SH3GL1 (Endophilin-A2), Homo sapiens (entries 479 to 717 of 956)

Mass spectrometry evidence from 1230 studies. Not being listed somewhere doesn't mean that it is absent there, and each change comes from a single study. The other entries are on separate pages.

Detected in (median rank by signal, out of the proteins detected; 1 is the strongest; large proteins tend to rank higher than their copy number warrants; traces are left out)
- SGBS preadipocytes | no. 1300 of 2600 (1 study)
- MKN cells | no. 1200 of 2200 (1 study)
- iPSC-derived cardiac cells | no. 2100 of 6800 (1 study)
- pancreatic ductal adenocarcinoma cells | no. 940 of 1400 (1 study)
- stem cell-derived cardiomyocyte aggregates | no. 1600 of 4000 (1 study)
- KG-1a cells | no. 1900 of 6000 (1 study)
- NCI-H838 cells | no. 1400 of 3100 (1 study)
- oral squamous cell carcinoma tissue | no. 1000 of 1700 (1 study)
- A1847 cells | no. 1700 of 4400 (1 study)
- A549 cells (Homo sapiens with Human adenovirus C serotype 5) | no. 1900 of 5600 (1 study)
- skeletal muscle myotubes | no. 1500 of 3400 (2 studies, 1100 to 1800)
- HPAC cells | no. 2000 of 6100 (1 study)
- monocytes | no. 1400 of 3000 (3 studies, 1300 to 1600)
- mobilized peripheral blood CD34+ cells | no. 2300 of 8300 (1 study)
- 2102Ep cells | no. 1400 of 3200 (1 study)
- intrahepatic cholangiocarcinoma cell lines | no. 1300 of 2700 (1 study)
- LN-18 cells | no. 1200 of 2300 (1 study)
- placental villi | no. 1400 of 3200 (1 study)
- Calu-3 cells (Homo sapiens with Severe acute respiratory syndrome coronavirus 2) | no. 2200 of 7400 (3 studies, 1600 to 2300)
- glioblastoma stem cells | no. 1500 of 3400 (1 study)
- MOLM-13 cells | no. 2000 of 5800 (3 studies, 880 to 2500)
- substantia nigra | no. 1800 of 5000 (2 studies, 640 to 3000)
- epithelium overlying fibroblastic foci | no. 1300 of 2500 (1 study)
- JJN-3 cells | no. 2400 of 8400 (1 study)
- HMy2.C1R cells | no. 2300 of 7700 (1 study)
- T cells | no. 1600 of 4100 (6 studies, 1200 to 2200)
- RPMI-8226 cells | no. 2000 of 6200 (2 studies, 1300 to 2700)
- MDA-MB-468 cells | no. 2000 of 6200 (4 studies, 1500 to 2900)
- D283 Med cells | no. 2500 of 9600 (1 study)
- appendix | no. 1200 of 2000 (1 study)
- SW1463 cells | no. 2400 of 8600 (1 study)
- NCI-H1650 cells | no. 1500 of 3300 (1 study)
- T47D cells | no. 1800 of 4800 (7 studies, 1100 to 2700)
- neuroepithelial stem cells | no. 1500 of 3200 (1 study)
- mature monocyte-derived dendritic cells (Homo sapiens with human herpesvirus 1) | no. 1600 of 3800 (1 study)
- monocyte-derived mature dendritic cells (Homo sapiens with Human alphaherpesvirus 2) | no. 1600 of 3900 (1 study)
- LP-1 cells | no. 2400 of 8100 (1 study)
- GP2d cells | no. 2100 of 6200 (1 study)
- placental villi (Homo sapiens with Zika virus) | no. 1500 of 3200 (1 study)
- infrarenal aorta | no. 1300 of 2300 (1 study)
- AML cells | no. 2000 of 5800 (4 studies, 890 to 3400)
- PL-21 cells | no. 2000 of 5700 (1 study)
- bronchoalveolar lavage fluid | no. 1800 of 4600 (1 study)
- SW620 cells | no. 2200 of 6700 (4 studies, 1700 to 2300)
- A549 cells (Homo sapiens with Severe acute respiratory syndrome coronavirus 2) | no. 1800 of 4500 (3 studies, 1200 to 1900)
- ventricular zone | no. 1300 of 2600 (1 study)
- prostate tumor orthograft (Homo sapiens with Mus musculus) | no. 1400 of 3000 (1 study)
- MEG-01 cells | no. 2300 of 7300 (2 studies, 2000 to 2600)
- sputum | no. 1200 of 1900 (2 studies, 1100 to 1200)
- placenta | no. 1100 of 1600 (1 study)
- OVCAR-8 cells | no. 2100 of 6000 (1 study)
- synovial membrane | no. 2200 of 7000 (1 study)
- OE19 cells | no. 1500 of 3200 (1 study)
- DLD-1 cells | no. 1800 of 4600 (7 studies, 1400 to 2500)
- H460 cells | no. 2200 of 6500 (1 study)
- pancreatic cancer cells | no. 2100 of 6300 (3 studies, 1100 to 2600)
- KMS-34 cells | no. 1800 of 4700 (1 study)
- hepatocyte-like cells | no. 1500 of 3300 (1 study)
- subcutaneous adipose tissue | no. 1900 of 4800 (2 studies, 1200 to 2500)
- lung tumor | no. 1900 of 4700 (5 studies, 1500 to 2000)
- BJ fibroblasts | no. 1400 of 2500 (1 study)
- Mono-Mac-6 cells | no. 2100 of 6000 (1 study)
- monocyte-derived mature dendritic cells | no. 1700 of 3900 (1 study)
- TT cells | no. 2400 of 8100 (1 study)
- right atrium | no. 2000 of 5200 (2 studies, 1500 to 2400)
- skull bone marrow | no. 1800 of 4300 (1 study)
- organotypic epidermis | no. 2200 of 6700 (1 study)
- colorectal adenoma | no. 2000 of 5200 (2 studies, 1700 to 2200)
- IGROV1 cells | no. 2000 of 5200 (1 study)
- medulloblastoma tumor | no. 2500 of 8300 (1 study)
- tonsil | no. 1700 of 3600 (2 studies, 1200 to 2100)
- CD8+ T cells | no. 1300 of 2100 (1 study)
- MM.1S cells | no. 2000 of 5400 (7 studies, 1200 to 2500)
- UMRC-2 cells | no. 1400 of 2400 (1 study)
- Purkinje cells | no. 1600 of 3400 (1 study)
- 2-cell embryo | no. 2200 of 6100 (1 study)
- iPSC-derived cardioids | no. 1900 of 4600 (1 study)
- HFFF-TERT fibroblasts (Homo sapiens with human cytomegalovirus) | no. 2100 of 5800 (1 study)
- neutrophils | no. 1500 of 2900 (5 studies, 310 to 1600)
- glioblastoma tumor | no. 1600 of 3100 (1 study)
- SK-N-SH cells (Homo sapiens with West Nile virus) | no. 1600 of 3200 (1 study)
- KG-1 cells | no. 2200 of 6000 (1 study)
- mesangial cells | no. 2300 of 6800 (1 study)
- brown adipocytes | no. 1600 of 3100 (1 study)
- endometrium | no. 1800 of 4000 (1 study)
- ChiPS4 cells | no. 1800 of 3900 (1 study)
- skin-derived mast cells | no. 1800 of 4100 (1 study)
- HFF-1 cells (Homo sapiens with Monkeypox virus) | no. 1600 of 3000 (1 study)
- JeKo-1 cells | no. 2100 of 5500 (1 study)
- thyroid gland | no. 1800 of 4100 (2 studies, 1500 to 2100)
- olfactory bulb | no. 1500 of 2700 (1 study)
- prostate cancer organoids | no. 2400 of 7100 (1 study)
- epithelial cells | no. 1500 of 2900 (1 study)
- dentate gyrus | no. 2000 of 4900 (1 study)
- Calu-3 cells | no. 2500 of 7400 (2 studies, 2300 to 2700)
- SK-N-SH cells (Homo sapiens with Japanese encephalitis virus) | no. 1600 of 3200 (1 study)
- urinary bladder | no. 2000 of 4600 (1 study)
- A549 cells (Homo sapiens with Influenza A virus) | no. 2700 of 8600 (3 studies, 2300 to 3100)
- Capan-2 cells | no. 1800 of 3700 (2 studies, 1400 to 2200)
- CD34+ hematopoietic stem/progenitor cells | no. 2400 of 7000 (1 study)
- RT-112 cells | no. 1500 of 2600 (2 studies, 1300 to 1700)
- OE33 cells | no. 2100 of 5500 (1 study)
- Jurkat cells | no. 2400 of 6700 (12 studies, middle half 2100 to 2700)
- naive pluripotent stem cells | no. 1900 of 4300 (1 study)
- kidney tubulointerstitium | no. 2400 of 6800 (1 study)
- pancreatic stellate cells | no. 1500 of 2600 (2 studies, 390 to 2600)
- Hs 766T cells | no. 1500 of 2700 (1 study)
- NALM-6 cells | no. 2700 of 8100 (1 study)
- MDA-MB-415 cells | no. 1900 of 4000 (1 study)
- H4 neuroglioma cells | no. 1700 of 3500 (1 study)
- exocrine pancreas | no. 2300 of 5800 (2 studies, 1800 to 2700)
- KURAMOCHI cells | no. 2100 of 5100 (1 study)
- lung adenocarcinoma cells | no. 2500 of 7100 (2 studies, 1400 to 3600)
- 22Rv1 cells | no. 2100 of 5100 (8 studies, middle half 820 to 2400)
- cultured cancer cells | no. 2700 of 8300 (1 study)
- colorectal tumor | no. 1900 of 4000 (5 studies, 1600 to 2600)
- hepatic progenitor cells | no. 1800 of 3400 (1 study)
- MKN45 cells | no. 1500 of 2400 (1 study)
- HEL92.1.7 cells | no. 2300 of 5800 (1 study)
- T-ALL cells | no. 2600 of 7500 (1 study)
- 451Lu cells | no. 1900 of 4000 (1 study)
- Ramos cells | no. 2300 of 5500 (4 studies, 1400 to 3000)
- BT-474 cells | no. 2300 of 5800 (4 studies, 1600 to 2800)
- HEK293T cells (Homo sapiens with Severe acute respiratory syndrome coronavirus 2) | no. 2200 of 5200 (1 study)
- honeycomb cyst airway | no. 1800 of 3500 (1 study)
- SK-N-SH cells | no. 1800 of 3300 (1 study)
- C3A cells | no. 1800 of 3400 (1 study)
- differentiated neurons | no. 1700 of 3200 (1 study)
- trigeminal ganglion | no. 1500 of 2300 (1 study)
- kidney cortex | no. 2100 of 4600 (2 studies, 1900 to 2300)
- HPAF-II cells | no. 1900 of 3800 (2 studies, 1800 to 2000)
- ML-2 cells | no. 2400 of 5800 (1 study)
- SUIT-2 cells | no. 1500 of 2500 (1 study)
- ABC-1 cells | no. 1800 of 3300 (1 study)
- A431/CCKBR cells | no. 1900 of 3500 (1 study)
- mature monocyte-derived dendritic cells | no. 1900 of 3800 (1 study)
- SET-2 cells | no. 2400 of 5900 (1 study)
- EOL-1 cells | no. 2400 of 5900 (1 study)
- KBM-7 cells | no. 2700 of 7500 (1 study)
- OCI-AML3 cells | no. 2200 of 5100 (2 studies, 2200 to 2300)
- memory T cells | no. 2400 of 5500 (1 study)
- HFE145 cells | no. 1500 of 2400 (1 study)
- rectal cancer | no. 2000 of 4000 (1 study)
- carotid atherosclerotic plaque | no. 2100 of 4400 (1 study)
- OMM2.5 cells | no. 1800 of 3400 (1 study)
- MOLT-4 cells | no. 2400 of 5600 (2 studies, 2100 to 2600)
- CD4+CCR6+ T cells | no. 2200 of 5000 (1 study)
- CD4+ T cells | no. 2800 of 7700 (2 studies, 1800 to 3900)
- CD8+ CAR-T cells | no. 2600 of 6400 (1 study)
- left atrium | no. 2300 of 5300 (1 study)
- small airway | no. 1600 of 2600 (1 study)
- MM6 cells | no. 2500 of 5900 (1 study)
- colorectal cancer organoids | no. 2600 of 6300 (2 studies, 1300 to 3800)
- ascending colon | no. 1500 of 2300 (1 study)
- kidney | no. 2200 of 4500 (3 studies, 1300 to 2200)
- lymphoblastoid cells | no. 1900 of 3600 (2 studies, 1300 to 2600)
- AMO-1 cells | no. 2000 of 3900 (2 studies, 1800 to 2200)
- iPSC-derived podocytes | no. 1900 of 3400 (1 study)
- chronic lymphocytic leukemia cells | no. 2100 of 4000 (2 studies, 1700 to 2400)
- primary hepatocytes | no. 2400 of 5400 (2 studies, 2200 to 2500)
- IMR-32 cells | no. 1900 of 3200 (1 study)
- bone marrow plasma cells | no. 1800 of 2800 (1 study)
- C1R cells | no. 1600 of 2200 (1 study)
- PeTa cells | no. 2000 of 3700 (1 study)
- temporal artery | no. 2100 of 4200 (1 study)
- proximal tubular epithelial cells | no. 2600 of 6400 (1 study)
- PC-3 and PC-3M cells | no. 1700 of 2600 (1 study)
- glioblastoma primary cells | no. 1900 of 3200 (1 study)
- macrophages | no. 2100 of 3900 (1 study)
- lymphoma cell lines | no. 3200 of 9100 (1 study)
- WaGa cells (Homo sapiens with Merkel cell polyomavirus) | no. 2200 of 4200 (1 study)
- CD3+ T cells | no. 1900 of 3100 (1 study)
- regulatory T cells | no. 1900 of 3100 (1 study)
- OCI-AML2 cells | no. 2600 of 6100 (1 study)
- cardiac microtissues | no. 1800 of 2800 (1 study)
- teratoma | no. 2000 of 3400 (1 study)
- left ventricle | no. 2700 of 6200 (3 studies, 2700 to 4100)
- MKL-1 cells (Homo sapiens with Merkel cell polyomavirus) | no. 2100 of 3900 (1 study)
- cardiac organoids | no. 2400 of 5000 (2 studies, 2200 to 2600)
- NB4 cells | no. 2400 of 4900 (2 studies, 2200 to 2600)
- KM12 cells | no. 2800 of 6700 (1 study)
- adipocytes | no. 2100 of 3700 (2 studies, 1800 to 2400)
- diffuse intrinsic pontine glioma cells | no. 1800 of 2600 (1 study)
- SeAx cells | no. 2000 of 3500 (1 study)
- myospheres | no. 1700 of 2500 (1 study)
- A549-ACE2 cells (Homo sapiens with Severe acute respiratory syndrome-related coronavirus) | no. 2600 of 5700 (1 study)
- colon mucosa | no. 2100 of 3700 (4 studies, 1900 to 2300)
- conventional CD4+ T cells | no. 1900 of 3000 (1 study)
- BxPC-3 cells | no. 2000 of 3300 (3 studies, 1300 to 2000)
- occipital artery | no. 2300 of 4200 (1 study)
- activated CD4+ T cells | no. 2100 of 3400 (1 study)
- low-density neutrophils | no. 2000 of 3200 (1 study)
- LN-229 cells | no. 1900 of 2900 (1 study)
- ME-1 cells | no. 2700 of 5800 (1 study)
- pancreatic islets | no. 2800 of 5800 (2 studies, 1800 to 3700)
- naive T cells | no. 2700 of 5400 (1 study)
- OV81.2 cells | no. 3100 of 7200 (1 study)
- liver | no. 2500 of 4900 (12 studies, middle half 2300 to 3100)
- KYSE-270 cells | no. 3300 of 8300 (1 study)
- mammary xenograft tumor (Homo sapiens with Mus musculus) | no. 3300 of 8100 (1 study)
- right atrial appendage | no. 2300 of 3900 (1 study)
- THP-1 cells (Homo sapiens with Semliki Forest virus) | no. 2600 of 4900 (1 study)
- vertebra bone marrow | no. 2700 of 5400 (1 study)
- pelvis | no. 2700 of 5400 (1 study)
- CD8+ T cell clones | no. 2000 of 2800 (1 study)
- A549 cells (Homo sapiens with Influenza B virus) | no. 2700 of 5300 (1 study)
- SD-1 cells | no. 2800 of 5700 (1 study)
- 92-1 cells | no. 2000 of 2900 (1 study)
- induced regulatory T cells | no. 2200 of 3500 (1 study)
- intermediate monocytes | no. 2400 of 4100 (1 study)
- SKM-1 cells | no. 2900 of 6000 (1 study)
- craniopharyngioma | no. 2300 of 3600 (1 study)
- blastocyst | no. 2900 of 5800 (1 study)
- SK-HEP-1 cells | no. 2300 of 3600 (1 study)
- OVSAHO cells | no. 2700 of 5000 (1 study)
- VCaP cells | no. 3000 of 6300 (2 studies, 2700 to 3300)
- cervical squamous cell carcinoma cells | no. 3000 of 6300 (1 study)
- heart | no. 2500 of 4300 (2 studies, 2400 to 2700)
- OVCAR-3 cells | no. 3500 of 8700 (2 studies, 2300 to 4800)
- CD4+ CAR-T cells | no. 2700 of 5100 (1 study)
- Burkitt lymphoma tumor | no. 2700 of 4900 (1 study)
- ES-2 cells | no. 2700 of 4800 (1 study)
- N/TERT-1 keratinocytes | no. 3200 of 6900 (1 study)
- CaOV3 cells | no. 2700 of 5000 (1 study)
- HL-60 cells | no. 2900 of 5500 (4 studies, 1100 to 3700)
- urothelial tumor cells | no. 2400 of 3700 (1 study)
- OMM2.3 cells | no. 2200 of 3300 (1 study)
- paraganglioma | no. 2300 of 3500 (1 study)
- AML blasts | no. 3000 of 5800 (2 studies, 2600 to 3400)
- SU.86.86 cells | no. 3500 of 7900 (1 study)
- pelvis bone marrow | no. 3000 of 5500 (1 study)
- KM12L4a cells | no. 3000 of 5600 (1 study)
- PLB-985 cells | no. 3100 of 5900 (1 study)
- acute myeloid leukemia cells | no. 2600 of 4300 (1 study)
- sperm | no. 2800 of 5000 (3 studies, 1800 to 4500)
- HEL cells | no. 3000 of 5500 (1 study)
- urothelial tumoroids | no. 2500 of 3800 (1 study)
- CuFi-5 cells | no. 2500 of 3700 (1 study)
- MUTZ-3 cells | no. 2600 of 4200 (1 study)